== DAB adaptor protein 2 (DAB2), Bos taurus ==

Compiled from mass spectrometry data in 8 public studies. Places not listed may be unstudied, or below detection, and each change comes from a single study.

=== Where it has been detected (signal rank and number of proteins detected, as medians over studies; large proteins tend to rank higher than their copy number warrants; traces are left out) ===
* kidney: rank 200 of 5200 (1 study)
* endometrial epithelial cells: rank 530 of 1700 (1 study)
* myoblasts: rank 1200 of 4800 (1 study)
* blastocyst: rank 930 of 2200 (2 studies, 800 to 1100)
* testis: rank 1300 of 4400 (1 study)
* granulosa cells: rank 2100 of 4100 (1 study)
* arcuate nucleus: rank 2100 of 4300 (1 study)